== Danio rerio Microtubule-associated protein (map2) ==

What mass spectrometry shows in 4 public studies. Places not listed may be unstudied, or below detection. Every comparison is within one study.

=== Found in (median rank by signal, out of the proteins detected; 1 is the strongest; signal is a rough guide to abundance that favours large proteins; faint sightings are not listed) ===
* telencephalon — rank 250 of 700 (1 study)
* tectum and habenula — rank 360 of 720 (1 study)
* embryo — rank 1900 of 7700 (1 study)
* larva — rank 2900 of 6000 (1 study)

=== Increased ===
* day 14 (stationary phase) vs day 8 (exponential phase) — zebrafish PAC2 embryonic cell line cultured cells — 1.7-fold (n=4)
* day 28 (late stationary phase) vs day 4 (early exponential phase) — zebrafish PAC2 embryonic cell line cultured cells — 4.9-fold (n=3)
* day 18 (early stationary phase) vs day 7 (mid-exponential phase) — zebrafish PAC2 embryonic cell line cultured cells — 4-fold (n=3)